# APK2 – Adenylyl-sulfate kinase 2, chloroplastic, Arabidopsis thaliana

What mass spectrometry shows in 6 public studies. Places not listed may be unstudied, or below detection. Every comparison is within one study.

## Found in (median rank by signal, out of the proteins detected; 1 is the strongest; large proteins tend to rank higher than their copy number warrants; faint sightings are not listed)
- seedling: no. 3100 of 6100 (1 study)
- whole plant: no. 4600 of 10000 (1 study)
- root: no. 4000 of 6200 (2 studies, 2900 to 5000)

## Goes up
- seedlings of Arabidopsis thaliana Col-0 | gun1-101 clpc1 double mutant (20 days) vs wild type (11 days) | quantified only in gun1 clpc1 double (n=3)

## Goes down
- Arabidopsis thaliana plants | nitrogen starvation vs control with nitrogen, in atg5 knockout | 1.9-fold (n=4)
- Arabidopsis thaliana plants | nitrogen starvation vs control with nitrogen, in atg7 knockout | 1.6-fold (n=4)
- Arabidopsis thaliana plants | carbon starvation vs control with carbon, in atg8 nine-gene mutant | quantified only in atg8 control (n=4)
- Arabidopsis thaliana plants | nitrogen starvation vs control with nitrogen, in atg8 nine-gene mutant | 2.7-fold (n=4)